**Cntn2, Contactin-2, Mus musculus [Q61330]**

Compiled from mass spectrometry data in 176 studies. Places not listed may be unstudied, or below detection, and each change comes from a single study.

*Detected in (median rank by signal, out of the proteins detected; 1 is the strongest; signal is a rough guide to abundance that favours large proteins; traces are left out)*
  cerebrospinal fluid  rank 120 of 900 (8 studies, middle half 120 to 160)
  quadriceps muscle  rank 310 of 4000 (1 study)
  embryonic cerebral cortex  rank 520 of 6200 (2 studies, 420 to 630)
  thalamus  rank 740 of 5200 (2 studies, 590 to 890)
  ventral tegmental area  rank 590 of 3200 (1 study)
  amniotic fluid  rank 260 of 530 (1 study)
  cerebellum  rank 700 of 3500 (12 studies, middle half 590 to 850)
  frontal cortex  rank 930 of 5400 (2 studies, 550 to 1300)
  spinal cord  rank 780 of 3400 (4 studies, 600 to 1300)
  prefrontal cortex  rank 1100 of 5600 (4 studies, 700 to 1400)
  neocortex  rank 1000 of 5100 (1 study)
  embryo head  rank 1400 of 7400 (1 study)
  midbrain  rank 1200 of 5100 (1 study)
  brain  rank 1300 of 5500 (38 studies, middle half 1000 to 1600)
  cerebral cortex  rank 1300 of 4800 (14 studies, middle half 990 to 1600)
  striatum  rank 1300 of 5400 (8 studies, middle half 990 to 1600)
  corpus callosum  rank 1300 of 5100 (2 studies, 1000 to 1600)
  nucleus accumbens  rank 1400 of 5400 (1 study)
  hypothalamus  rank 1500 of 6200 (6 studies, 1000 to 2000)
  cortex  rank 1500 of 5400 (2 studies, 1200 to 1900)
  dentate gyrus  rank 1400 of 3800 (2 studies, 1300 to 1500)
  sciatic nerve  rank 1800 of 6400 (5 studies, 790 to 2800)
  olfactory bulb  rank 1700 of 5200 (2 studies, 1400 to 2000)
  medial forebrain bundle  rank 950 of 1500 (1 study)
  ventral mesencephalon  rank 970 of 1500 (1 study)
  peripheral nerve  rank 1400 of 2900 (1 study)
  hippocampus  rank 1700 of 4500 (36 studies, middle half 1400 to 2000)
  motor cortex  rank 1300 of 2100 (1 study)
  tail tendon  rank 1500 of 2300 (1 study)
  medial prefrontal cortex  rank 1600 of 2400 (1 study)
  hippocampal neurons  rank 3000 of 8000 (1 study)
  blood plasma  rank 1700 of 2400 (1 study)
  forebrain  rank 3100 of 7600 (1 study)
  cortical neurons  rank 2800 of 6200 (4 studies, 2400 to 3500)
  primary neurons  rank 3800 of 9200 (1 study)
  dorsal root ganglion  rank 3600 of 7900 (3 studies, 1600 to 3700)
  hippocampal graft (Homo sapiens with Mus musculus)  rank 3500 of 7600 (1 study)
  kidney  rank 4200 of 11000 (1 study)
  cortical GFP-negative cells  rank 2900 of 4700 (1 study)
  cortical neurons (Mus musculus with West Nile virus)  rank 3000 of 4800 (1 study)
  liver  rank 3400 of 6100 (4 studies, 1600 to 3800)
  astrocytes  rank 4200 of 6200 (1 study)

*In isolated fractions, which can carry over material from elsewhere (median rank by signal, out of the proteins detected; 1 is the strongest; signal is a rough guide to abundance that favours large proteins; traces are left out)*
  primary neurons, culture medium  rank 8 of 450 (2 studies, 5 to 11)
  primary neurons, secretome  rank 21 of 97 (1 study)
  brain and spinal cord, myelin  rank 300 of 4400 (1 study)
  spinal cord, insoluble fraction  rank 320 of 3800 (1 study)
  brain, myelin  rank 200 of 1300 (2 studies, 87 to 310)
  brain, membranes  rank 370 of 3900 (3 studies, 250 to 610)
  frontal cortex, synaptosomes  rank 480 of 3000 (1 study)
  neocortex, polysomes  rank 450 of 2000 (1 study)
  brain, extracellular vesicles  rank 480 of 2100 (1 study)
  cerebral cortex, synaptoneurosomes  rank 1000 of 8600 (1 study)
  forebrain, integral membranes  rank 500 of 1900 (1 study)
  brain, synaptoneurosomes  rank 740 of 4300 (1 study)
  cerebellum, synaptic membranes  rank 700 of 3000 (1 study)
  cerebral cortex, synaptosomes  rank 1100 of 6400 (2 studies, 1000 to 1200)
  cortical cultures, culture medium  rank 730 of 2500 (1 study)
  striatum, synaptosomes  rank 1600 of 7800 (1 study)
  hippocampus, synaptosomes  rank 1300 of 5000 (3 studies, 870 to 1400)
  cerebral cortex, cytosol  rank 2000 of 8200 (1 study)

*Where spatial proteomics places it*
  plasma membrane  cortical neurons, primary neurons

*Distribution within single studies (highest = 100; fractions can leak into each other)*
  brain 100, liver 19, kidney 16
  cerebellum 100, cerebral cortex 34, hippocampus 32
  dorsal spinal cord 100, sciatic nerve 40, dorsal root ganglion 14
  fractions of neural stem cells: nucleus 100, whole 46, cytosol 43
  cerebellum 100, tectum 76, striatum 52, frontal cortex 48, down to olfactory bulb 25

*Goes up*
  homozygous BACE1 D289N knock-in vs wild type — primary cortical neurons from E16 mouse embryos, cultured 6 days in vitro — 2.4-fold (n=5)
  homozygous BACE1 D289N knock-in vs heterozygous knock-in — primary cortical neurons from E16 mouse embryos, cultured 6 days in vitro — 1.9-fold (n=5)
  E15.5 vs E14 — neocortex lysate of CD-1 mice — 2-fold (n=3)

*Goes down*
  oxaliplatin (50 uM, 48 h) vs vehicle — cultured dorsal root ganglion explants of adult wild-type mice — 1.7-fold (n=4)

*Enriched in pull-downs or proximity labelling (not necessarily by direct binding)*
  AP-2α pull-down vs control IgG — anti-AP-2α pull-downs from embryonic mouse telencephalon (cortex) lysates vs anti-IgG pull-downs from embryonic mouse telencephalon (cortex) lysates — quantified only in AP-2α pull-down (n=5)
  anti-IgLON5 antibody-induced IgLON5 cluster proximity labeling vs control IgG labeling — primary hippocampal neurons from wild-type neonatal mice cultured to DIV12, biotinylated by antibody-guided proximity labeling — 7.9-fold (n=4)

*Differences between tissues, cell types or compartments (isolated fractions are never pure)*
  brain capillary fraction vs whole brain lysate — Mus musculus — 2.3-fold lower (n=4)
  isolated brain endothelial cells vs full brain tissue — Mus musculus — 230-fold lower (n=4)
  cerebellum vs hippocampus, males — Mus musculus synaptic membranes — 3.1-fold higher (n=4)
  cerebellum vs frontal cortex — Mus musculus — 2-fold higher (n=8)
  dorsal spinal cord vs dorsal root ganglia — Mus musculus — 6.9-fold higher (n=6)
  kidney vs brain — Mus musculus — 6.3-fold lower (n=2)
  kidney vs brain — Mus musculus — 6.4-fold lower (n=2)
  liver vs brain — Mus musculus — 5.2-fold lower (n=2)
  liver vs brain — Mus musculus — 5.3-fold lower (n=2)